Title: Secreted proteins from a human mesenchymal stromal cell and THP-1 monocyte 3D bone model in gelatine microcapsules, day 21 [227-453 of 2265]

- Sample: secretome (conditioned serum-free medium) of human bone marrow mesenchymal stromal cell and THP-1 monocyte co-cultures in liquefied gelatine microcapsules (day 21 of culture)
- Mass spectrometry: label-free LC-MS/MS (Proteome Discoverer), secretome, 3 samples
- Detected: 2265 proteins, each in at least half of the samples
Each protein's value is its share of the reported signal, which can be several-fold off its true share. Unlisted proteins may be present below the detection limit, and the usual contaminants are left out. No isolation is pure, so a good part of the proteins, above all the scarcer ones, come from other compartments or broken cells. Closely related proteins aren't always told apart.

- Actin-related protein 2/3 complex subunit 1B (ARPC1B) [350 ppm, annotated in: cytoplasm and cytoskeleton]
- CCN family member 2 (CCN2) [340 ppm, annotated in: secreted and extracellular space]
- Fascin (FSCN1) [340 ppm, found in 2 of 3, annotated in: cytoplasm and cytosol]
- (Bos taurus) 81 kDa protein (ENSEMBL:ENSBTAP00000006074) [340 ppm]
- Myeloid-derived growth factor (MYDGF) [340 ppm, found in 2 of 3, annotated in: secreted and endoplasmic reticulum]
- Non-histone chromosomal protein HMG-14 (HMGN1) [340 ppm, found in 2 of 3, annotated in: nucleus and cytoplasm]
- Collagen alpha-2(VI) chain (COL6A2) [340 ppm, annotated in: secreted and extracellular space]
- Calcyclin-binding protein (CACYBP) [340 ppm, annotated in: nucleus and cytoplasm]
- FACT complex subunit SPT16 (SUPT16H) [330 ppm, found in 2 of 3, annotated in: nucleus and chromosome]
- Collagen alpha-1(II) chain (COL2A1) [330 ppm, annotated in: secreted and extracellular space]
- Large ribosomal subunit protein P2 (RPLP2) [330 ppm]
- 60 kDa heat shock protein, mitochondrial (HSPD1) [330 ppm, annotated in: mitochondrion]
- Core histone macro-H2A.1 (MACROH2A1) [330 ppm, annotated in: nucleus and chromosome]
- Biglycan (BGN) [320 ppm, annotated in: secreted and extracellular space]
- F-actin-capping protein subunit alpha-1 (CAPZA1) [320 ppm, annotated in: cytoplasm and cytoskeleton]
- Heterogeneous nuclear ribonucleoprotein K (HNRNPK) [320 ppm, annotated in: cytoplasm and nucleus]
- Agrin (AGRN) [310 ppm, found in 2 of 3, annotated in: secreted and extracellular space]
- Beta-2-microglobulin (B2M) [310 ppm, annotated in: secreted and cell surface]
- Myristoylated alanine-rich C-kinase substrate (MARCKS) [310 ppm, annotated in: cell membrane and cytoplasm]
- Proteasome subunit alpha type-2 (PSMA2) [310 ppm, annotated in: cytoplasm and nucleus]
- Protein S100-A11 (S100A11) [300 ppm, found in 2 of 3, annotated in: cytoplasm and nucleus]
- Leukocyte elastase inhibitor (SERPINB1) [300 ppm, found in 2 of 3, annotated in: secreted and cytoplasm]
- Large ribosomal subunit protein eL8 (RPL7A) [300 ppm, annotated in: cytoplasm]
- Tubulin alpha-1B chain (TUBA1B) [300 ppm, found in 2 of 3, annotated in: cytoplasm and cytoskeleton]
- Hsp90 co-chaperone Cdc37 (CDC37) [300 ppm, annotated in: cytoplasm]
- Aldo-keto reductase family 1 member B1 (AKR1B1) [300 ppm, annotated in: cytoplasm]
- Protein SET (SET) [300 ppm, found in 2 of 3, annotated in: cytoplasm and cytosol]
- Actin-related protein 2 (ACTR2) [300 ppm, found in 2 of 3, annotated in: cytoplasm and cytoskeleton]
- Myosin light polypeptide 6 (MYL6) [290 ppm]
- Nuclear migration protein nudC (NUDC) [290 ppm, found in 2 of 3, annotated in: cytoplasm and cytoskeleton]
- X-ray repair cross-complementing protein 5 (XRCC5) [290 ppm, annotated in: nucleus and nucleolus]
- Serglycin (SRGN) [290 ppm, found in 2 of 3, annotated in: cytoplasmic granule and cytolytic granule]
- Palmitoyl-protein thioesterase 1 (PPT1) [280 ppm, found in 2 of 3, annotated in: lysosome and secreted]
- Prostaglandin-H2 D-isomerase (PTGDS) [280 ppm, annotated in: rough endoplasmic reticulum and nucleus]
- 1,4-alpha-glucan-branching enzyme (GBE1) [280 ppm, found in 2 of 3]
- Amyloid beta precursor like protein 2 (APLP2) [280 ppm, found in 2 of 3, annotated in: cell membrane and nucleus]
- Dihydropyrimidinase-related protein 2 (DPYSL2) [280 ppm, annotated in: cytoplasm and cytosol]
- Tubulin beta chain (TUBB) [280 ppm, annotated in: cytoplasm and cytoskeleton]
- Thioredoxin domain-containing protein 5 (TXNDC5) [270 ppm, annotated in: endoplasmic reticulum]
- Insulin-like growth factor-binding protein 4 (IGFBP4) [270 ppm, annotated in: secreted]
- Cartilage oligomeric matrix protein (COMP) [270 ppm, annotated in: secreted and extracellular space]
- Band 4.1-like protein 2 (EPB41L2) [270 ppm, annotated in: cytoplasm and cytoskeleton]
- Ribonuclease T2 (RNASET2) [270 ppm, annotated in: secreted and lysosome]
- Mesencephalic astrocyte-derived neurotrophic factor (MANF) [270 ppm, annotated in: secreted and endoplasmic reticulum]
- Interleukin enhancer-binding factor 3 (ILF3) [270 ppm, annotated in: nucleus and nucleolus]
- Reticulocalbin-1 (RCN1) [270 ppm, annotated in: endoplasmic reticulum]
- Annexin A4 (ANXA4) [260 ppm, annotated in: zymogen granule membrane]
- Afamin (AFM) [260 ppm, annotated in: secreted]
- Proteasome subunit beta type-8 (PSMB8) [260 ppm, found in 2 of 3, annotated in: cytoplasm and nucleus]
- Galectin-1 (LGALS1) [260 ppm, annotated in: secreted and extracellular space]
- DNA damage-binding protein 1 (DDB1) [260 ppm, found in 2 of 3, annotated in: cytoplasm and nucleus]
- Bifunctional glutamate/proline--tRNA ligase (EPRS1) [260 ppm, found in 2 of 3, annotated in: cytoplasm and cytosol]
- Histone-binding protein RBBP4 (RBBP4) [260 ppm, found in 2 of 3, annotated in: nucleus and chromosome]
- UTP--glucose-1-phosphate uridylyltransferase (UGP2) [250 ppm, annotated in: cytoplasm]
- Ribosome-binding protein 1 (RRBP1) [250 ppm, annotated in: endoplasmic reticulum]
- EMILIN-1 (EMILIN1) [250 ppm, annotated in: secreted and extracellular space]
- Chloride intracellular channel protein 4 (CLIC4) [250 ppm, annotated in: cytoplasm and cytoskeleton]
- Ubiquitin-conjugating enzyme E2 L3 (UBE2L3) [250 ppm, annotated in: nucleus and cytoplasm]
- Actin-related protein 2/3 complex subunit 5 (ARPC5) [250 ppm, annotated in: cytoplasm and cytoskeleton]
- CYFIP-related Rac1 interactor B (CYRIB) [250 ppm, found in 2 of 3, annotated in: membrane and mitochondrion]
- Complement factor H (CFH) [250 ppm, annotated in: secreted]
- UV excision repair protein RAD23 homolog B (RAD23B) [250 ppm, annotated in: nucleus and cytoplasm]
- Ubiquitin-like modifier-activating enzyme 1 (UBA1) [250 ppm, annotated in: cytoplasm and mitochondrion]
- Eukaryotic translation initiation factor 5A-1 (EIF5A) [250 ppm, annotated in: cytoplasm and nucleus]
- Glutathione S-transferase omega-1 (GSTO1) [240 ppm, annotated in: cytoplasm and cytosol]
- T-complex protein 1 subunit theta (CCT8) [240 ppm, annotated in: cytoplasm and cytoskeleton]
- Filamin-C (FLNC) [240 ppm, annotated in: cytoplasm and membrane]
- (Bos taurus) 68 kDa protein (ENSEMBL:ENSBTAP00000023055) [240 ppm]
- Metalloproteinase inhibitor 2 (TIMP2) [240 ppm, annotated in: secreted]
- Myeloblastin (PRTN3) [240 ppm, annotated in: cytoplasmic granule and secreted]
- Latent-transforming growth factor beta-binding protein 1 (LTBP1) [240 ppm, annotated in: secreted and extracellular space]
- Lysyl oxidase homolog 2 (LOXL2) [240 ppm, annotated in: secreted and extracellular space]
- 14-3-3 protein theta (YWHAQ) [240 ppm, annotated in: cytoplasm]
- Tubulin beta-4B chain (TUBB4B) [240 ppm, annotated in: cytoplasm and cytoskeleton]
- Annexin A1 (ANXA1) [240 ppm, annotated in: nucleus and cytoplasm]
- RNA-binding motif protein, X chromosome (RBMX) [240 ppm, found in 2 of 3, annotated in: nucleus]
- Spectrin beta chain, non-erythrocytic 1 (SPTBN1) [230 ppm, annotated in: cytoplasm and cytoskeleton]
- Coatomer subunit delta (ARCN1) [230 ppm, found in 2 of 3, annotated in: cytoplasm and Golgi]
- Acetyl-CoA acetyltransferase, cytosolic (ACAT2) [230 ppm, found in 2 of 3, annotated in: cytoplasm and cytosol]
- Dipeptidyl peptidase 3 (DPP3) [230 ppm, found in 2 of 3, annotated in: cytoplasm and cytosol]
- Eukaryotic initiation factor 4A-II (EIF4A2) [230 ppm, found in 2 of 3]
- High mobility group protein HMG-I/HMG-Y (HMGA1) [230 ppm, annotated in: nucleus and chromosome]
- Prolyl endopeptidase FAP (FAP) [220 ppm, annotated in: cell surface and cell membrane]
- GTP-binding nuclear protein Ran (RAN) [220 ppm, annotated in: nucleus and cytoplasm]
- Cathepsin Z (CTSZ) [220 ppm, found in 2 of 3, annotated in: lysosome]
- Growth factor receptor-bound protein 2 (GRB2) [220 ppm, annotated in: nucleus and cytoplasm]
- Puromycin-sensitive aminopeptidase (NPEPPS) [220 ppm, found in 2 of 3, annotated in: cytoplasm and cytosol]
- Collagen triple helix repeat-containing protein 1 (CTHRC1) [220 ppm, annotated in: secreted and extracellular space]
- Adipocyte enhancer-binding protein 1 (AEBP1) [220 ppm, found in 2 of 3, annotated in: secreted and cytoplasm]
- Polypyrimidine tract-binding protein 1 (PTBP1) [210 ppm, found in 2 of 3, annotated in: nucleus]
- Eukaryotic translation initiation factor 3 subunit A (EIF3A) [210 ppm, found in 2 of 3, annotated in: cytoplasm]
- Dipeptidyl peptidase 4 (DPP4) [210 ppm, annotated in: secreted and cell membrane]
- Leukotriene A-4 hydrolase (LTA4H) [210 ppm, found in 2 of 3, annotated in: cytoplasm]
- Deoxyuridine 5'-triphosphate nucleotidohydrolase, mitochondrial (DUT) [210 ppm, found in 2 of 3, annotated in: nucleus and mitochondrion]
- Large ribosomal subunit protein uL1 (RPL10A) [210 ppm, found in 2 of 3, annotated in: cytoplasm]
- Coronin-1C (CORO1C) [210 ppm, annotated in: cell membrane and cell projection]
- Aminopeptidase B (RNPEP) [210 ppm, found in 2 of 3, annotated in: secreted]
- Dihydropyrimidine dehydrogenase [NADP(+)] (DPYD) [210 ppm, found in 2 of 3, annotated in: cytoplasm]
- Insulin-like growth factor-binding protein 3 (IGFBP3) [210 ppm, annotated in: secreted and nucleus]
- Cysteine and glycine-rich protein 1 (CSRP1) [210 ppm, annotated in: nucleus]
- CD63 antigen (CD63) [210 ppm, annotated in: cell membrane and lysosome]
- Prolyl endopeptidase (PREP) [200 ppm, found in 2 of 3, annotated in: cytoplasm]
- NPC intracellular cholesterol transporter 2 (NPC2) [200 ppm, annotated in: secreted and endoplasmic reticulum]
- High mobility group protein B2 (HMGB2) [200 ppm, annotated in: nucleus and chromosome]
- Procollagen-lysine,2-oxoglutarate 5-dioxygenase 2 (PLOD2) [200 ppm, annotated in: rough endoplasmic reticulum membrane]
- Bifunctional phosphoribosylaminoimidazole carboxylase/phosphoribosylaminoimidazole succinocarboxamide synthetase (PAICS) [200 ppm, found in 2 of 3]
- Protein-lysine 6-oxidase (LOX) [200 ppm, annotated in: secreted and extracellular space]
- Proteasome subunit beta type-4 (PSMB4) [200 ppm, annotated in: cytoplasm and nucleus]
- Cystatin-C (CST3) [200 ppm, annotated in: secreted]
- Y-box-binding protein 1 (YBX1) [200 ppm, found in 2 of 3, annotated in: cytoplasm and nucleus]
- Inorganic pyrophosphatase (PPA1) [190 ppm, annotated in: cytoplasm]
- Isopentenyl-diphosphate Delta-isomerase 1 (IDI1) [190 ppm, found in 2 of 3, annotated in: peroxisome]
- T-complex protein 1 subunit gamma (CCT3) [190 ppm, annotated in: cytoplasm]
- Ubiquitin-conjugating enzyme E2 variant 1 (UBE2V1) [190 ppm, found in 2 of 3, annotated in: nucleus]
- Glycogen phosphorylase, liver form (PYGL) [190 ppm, found in 2 of 3, annotated in: cytoplasm and cytosol]
- Aldo-keto reductase family 1 member A1 (AKR1A1) [190 ppm, found in 2 of 3, annotated in: cytoplasm and cytosol]
- Clathrin light chain B (CLTB) [190 ppm, found in 2 of 3, annotated in: cytoplasmic vesicle membrane and membrane]
- Brain acid soluble protein 1 (BASP1) [190 ppm, annotated in: cell membrane and cell projection]
- Programmed cell death 6-interacting protein (PDCD6IP) [190 ppm, found in 2 of 3, annotated in: cytoplasm and cytosol]
- Protein LYRIC (MTDH) [190 ppm, found in 2 of 3, annotated in: endoplasmic reticulum and nucleus]
- Small ribosomal subunit protein RACK1 (RACK1) [180 ppm, found in 2 of 3, annotated in: cell membrane and cytoplasm]
- Glutathione reductase, mitochondrial (GSR) [180 ppm, annotated in: mitochondrion and cytoplasm]
- RNA-binding protein FUS (FUS) [180 ppm, annotated in: nucleus]
- CD44 antigen (CD44) [180 ppm, annotated in: cell membrane and cell projection]
- Apolipoprotein E (APOE) [180 ppm, found in 2 of 3, annotated in: secreted and extracellular space]
- T-complex protein 1 subunit zeta (CCT6A) [180 ppm, found in 2 of 3, annotated in: cytoplasm]
- Stromelysin-1 (MMP3) [180 ppm, found in 2 of 3, annotated in: secreted and extracellular space]
- Glutathione synthetase (GSS) [180 ppm, found in 2 of 3]
- Eukaryotic translation initiation factor 2 subunit 1 (EIF2S1) [180 ppm, found in 2 of 3, annotated in: cytoplasm and stress granule]
- Lamin-B2 (LMNB2) [180 ppm, found in 2 of 3, annotated in: nucleus]
- Thioredoxin domain-containing protein 12 (TXNDC12) [180 ppm, found in 2 of 3, annotated in: endoplasmic reticulum]
- CCHC-type zinc finger nucleic acid binding protein (CNBP) [180 ppm, found in 2 of 3, annotated in: nucleus and cytoplasm]
- Acidic leucine-rich nuclear phosphoprotein 32 family member B (ANP32B) [180 ppm, found in 2 of 3, annotated in: nucleus and cytoplasm]
- Neutral alpha-glucosidase AB (GANAB) [180 ppm, annotated in: endoplasmic reticulum and Golgi]
- Glyoxalase domain-containing protein 4 (GLOD4) [170 ppm, annotated in: mitochondrion]
- Chromobox protein homolog 3 (CBX3) [170 ppm, found in 2 of 3, annotated in: nucleus]
- Hsc70-interacting protein (ST13) [170 ppm, annotated in: cytoplasm]
- Early endosome antigen 1 (EEA1) [170 ppm, annotated in: cytoplasm and early endosome membrane]
- Gamma-glutamyl hydrolase (GGH) [170 ppm, found in 2 of 3, annotated in: secreted and extracellular space]
- Eukaryotic translation initiation factor 2 subunit 2 (EIF2S2) [170 ppm, found in 2 of 3, annotated in: cytoplasm and cytosol]
- Thymosin beta-4 (TMSB4X) [170 ppm, found in 2 of 3, annotated in: cytoplasm and cytoskeleton]
- Heat shock protein 105 kDa (HSPH1) [170 ppm, found in 2 of 3, annotated in: cytoplasm]
- Calpain-1 catalytic subunit (CAPN1) [170 ppm, annotated in: cytoplasm and cell membrane]
- T-complex protein 1 subunit epsilon (CCT5) [170 ppm, found in 2 of 3, annotated in: cytoplasm and cytoskeleton]
- Spliceosome RNA helicase DDX39B (DDX39B) [170 ppm, found in 2 of 3, annotated in: nucleus and cytoplasm]
- NADP-dependent malic enzyme (ME1) [170 ppm, annotated in: cytoplasm]
- Polyadenylate-binding protein 1 (PABPC1) [170 ppm, found in 2 of 3, annotated in: cytoplasm and stress granule]
- Insulin-like growth factor-binding protein 5 (IGFBP5) [170 ppm, annotated in: secreted and cytoplasm]
- Superoxide dismutase [Cu-Zn] (SOD1) [170 ppm, annotated in: cytoplasm and nucleus]
- Proliferation-associated protein 2G4 (PA2G4) [170 ppm, found in 2 of 3, annotated in: cytoplasm and nucleus]
- Glucose-6-phosphate 1-dehydrogenase (G6PD) [170 ppm, annotated in: cytoplasm and cytosol]
- Xaa-Pro dipeptidase (PEPD) [170 ppm]
- Lupus La protein (SSB) [160 ppm, annotated in: nucleus]
- Histone H3-7 (H3-7) [160 ppm, annotated in: nucleus and chromosome]
- Calpain-2 catalytic subunit (CAPN2) [160 ppm, annotated in: cytoplasm and cell membrane]
- Nucleoside diphosphate kinase A (NME1) [160 ppm, annotated in: cytoplasm and nucleus]
- Splicing factor, proline- and glutamine-rich (SFPQ) [160 ppm, found in 2 of 3, annotated in: nucleus and cytoplasm]
- Protein-glutamine gamma-glutamyltransferase 2 (TGM2) [160 ppm, annotated in: cytoplasm and cytosol]
- Cytochrome c (CYCS) [160 ppm, annotated in: mitochondrion]
- Beta-hexosaminidase subunit alpha (HEXA) [160 ppm, annotated in: lysosome]
- X-ray repair cross-complementing protein 6 (XRCC6) [160 ppm, found in 2 of 3, annotated in: nucleus and chromosome]
- T-complex protein 1 subunit alpha (TCP1) [150 ppm, found in 2 of 3, annotated in: cytoplasm and cytosol]
- Heat shock 70 kDa protein 1B (HSPA1B) [150 ppm, annotated in: cytoplasm and cytoskeleton]
- Glutathione S-transferase P (GSTP1) [150 ppm, annotated in: cytoplasm and mitochondrion]
- Coiled-coil domain-containing protein 80 (CCDC80) [150 ppm, annotated in: secreted and extracellular space]
- Plastin-3 (PLS3) [150 ppm, annotated in: cytoplasm]
- T-complex protein 1 subunit beta (CCT2) [150 ppm, annotated in: cytoplasm]
- Dipeptidyl peptidase 1 (CTSC) [150 ppm, annotated in: lysosome]
- Acylamino-acid-releasing enzyme (APEH) [150 ppm, found in 2 of 3, annotated in: cytoplasm]
- Alanine--tRNA ligase, cytoplasmic (AARS1) [150 ppm, found in 2 of 3, annotated in: cytoplasm and nucleus]
- Immunoglobulin lambda-like polypeptide 5 (IGLL5) [150 ppm, annotated in: secreted]
- Perilipin-3 (PLIN3) [150 ppm, annotated in: lipid droplet and endosome membrane]
- Clathrin light chain A (CLTA) [150 ppm, annotated in: cytoplasmic vesicle membrane and membrane]
- LIM and SH3 domain protein 1 (LASP1) [150 ppm, annotated in: cytoplasm and cell cortex]
- Phosphopantothenate--cysteine ligase (PPCS) [150 ppm, found in 2 of 3]
- Protein S100-A6 (S100A6) [150 ppm, annotated in: nucleus and cytoplasm]
- Hyaluronan and proteoglycan link protein 1 (HAPLN1) [150 ppm, found in 2 of 3, annotated in: secreted and extracellular space]
- Obg-like ATPase 1 (OLA1) [150 ppm, found in 2 of 3, annotated in: cytoplasm and nucleus]
- Ribosomal L1 domain-containing protein 1 (RSL1D1) [150 ppm, found in 2 of 3, annotated in: nucleus and nucleolus]
- Endothelial differentiation-related factor 1 (EDF1) [150 ppm, found in 2 of 3, annotated in: cytoplasm and nucleus]
- N-acetylglucosamine-6-sulfatase (GNS) [140 ppm, annotated in: lysosome]
- S-phase kinase-associated protein 1 (SKP1) [140 ppm]
- Staphylococcal nuclease domain-containing protein 1 (SND1) [140 ppm, annotated in: cytoplasm and nucleus]
- Actin-related protein 2/3 complex subunit 4 (ARPC4) [140 ppm, found in 2 of 3, annotated in: cytoplasm and cytoskeleton]
- Protein S100-A9 (S100A9) [140 ppm, annotated in: secreted and cytoplasm]
- Protein RCC2 (RCC2) [140 ppm, found in 2 of 3, annotated in: nucleus and nucleolus]
- Lysosome-associated membrane glycoprotein 1 (LAMP1) [140 ppm, annotated in: lysosome and endosome membrane]
- Hypoxia up-regulated protein 1 (HYOU1) [140 ppm, found in 2 of 3, annotated in: endoplasmic reticulum]
- V-type proton ATPase catalytic subunit A (ATP6V1A) [140 ppm, found in 2 of 3, annotated in: cytoplasm and cytosol]
- Progranulin (GRN) [140 ppm, annotated in: secreted and lysosome]
- (Bos taurus) 46 kDa protein (ENSEMBL:ENSBTAP00000023402) [140 ppm]
- Kallistatin (SERPINA4) [140 ppm, annotated in: secreted]
- Poly(U)-binding-splicing factor PUF60 (PUF60) [140 ppm, found in 2 of 3, annotated in: nucleus]
- Interleukin-6 (IL6) [140 ppm, found in 2 of 3, annotated in: secreted]
- Radixin (RDX) [140 ppm, found in 2 of 3, annotated in: cell membrane and cytoplasm]
- Coatomer subunit alpha (COPA) [130 ppm, annotated in: cytoplasm and Golgi]
- Activator of 90 kDa heat shock protein ATPase homolog 1 (AHSA1) [130 ppm, found in 2 of 3, annotated in: cytoplasm and cytosol]
- Importin subunit beta-1 (KPNB1) [130 ppm, found in 2 of 3, annotated in: cytoplasm and nucleus]
- Collagen alpha-1(XI) chain (COL11A1) [130 ppm, annotated in: secreted and extracellular space]
- Eukaryotic translation initiation factor 3 subunit B (EIF3B) [130 ppm, found in 2 of 3, annotated in: cytoplasm and stress granule]
- Kinectin (KTN1) [130 ppm, annotated in: endoplasmic reticulum]
- Small ribosomal subunit protein uS3 (RPS3) [130 ppm, annotated in: cytoplasm and nucleus]
- Dual specificity mitogen-activated protein kinase kinase 2 (MAP2K2) [130 ppm, found in 2 of 3, annotated in: cytoplasm and membrane]
- Cathepsin S (CTSS) [130 ppm, annotated in: lysosome and secreted]
- Activated RNA polymerase II transcriptional coactivator p15 (SUB1) [130 ppm, found in 2 of 3, annotated in: nucleus]
- Nicotinamide phosphoribosyltransferase (NAMPT) [130 ppm, annotated in: nucleus and cytoplasm]
- Protein canopy homolog 2 (CNPY2) [130 ppm, annotated in: endoplasmic reticulum]
- Caprin-1 (CAPRIN1) [130 ppm, annotated in: cytoplasm and cytoplasmic ribonucleoprotein granule]
- Clusterin (CLU) [130 ppm, found in 2 of 3, annotated in: secreted and cytoplasm]
- UDP-glucose 6-dehydrogenase (UGDH) [130 ppm]
- DnaJ homolog subfamily C member 8 (DNAJC8) [130 ppm, found in 2 of 3, annotated in: nucleus]
- Delta(3,5)-Delta(2,4)-dienoyl-CoA isomerase, mitochondrial (ECH1) [130 ppm, annotated in: mitochondrion and peroxisome]
- AP-1 complex subunit beta-1 (AP1B1) [130 ppm, found in 2 of 3, annotated in: Golgi and cytoplasmic vesicle]
- Lysosome-associated membrane glycoprotein 2 (LAMP2) [130 ppm, annotated in: lysosome and endosome membrane]
- Histidine--tRNA ligase, cytoplasmic (HARS1) [130 ppm, found in 2 of 3, annotated in: cytoplasm]
- Proteasome subunit beta type-7 (PSMB7) [130 ppm, annotated in: cytoplasm and nucleus]
- Growth arrest-specific protein 6 (GAS6) [130 ppm, annotated in: secreted]
- Thyroid hormone receptor-associated protein 3 (THRAP3) [130 ppm, found in 2 of 3, annotated in: nucleus and nucleoplasm]
- CD166 antigen (ALCAM) [130 ppm, annotated in: cell membrane and cell projection]
- Tissue factor pathway inhibitor 2 (TFPI2) [130 ppm, found in 2 of 3, annotated in: secreted]
- ADP-sugar pyrophosphatase (NUDT5) [120 ppm, annotated in: nucleus]
- Inactive tyrosine-protein kinase 7 (PTK7) [120 ppm, annotated in: membrane and cell junction]
- Histone H1.0 (H1-0) [120 ppm, annotated in: nucleus and chromosome]
- C-type mannose receptor 2 (MRC2) [120 ppm, annotated in: membrane]
- Integrin beta-1 (ITGB1) [120 ppm, annotated in: cell membrane and cell projection]
- F-actin-capping protein subunit alpha-2 (CAPZA2) [120 ppm]
- Glypican-1 (GPC1) [120 ppm, annotated in: cell membrane and endosome]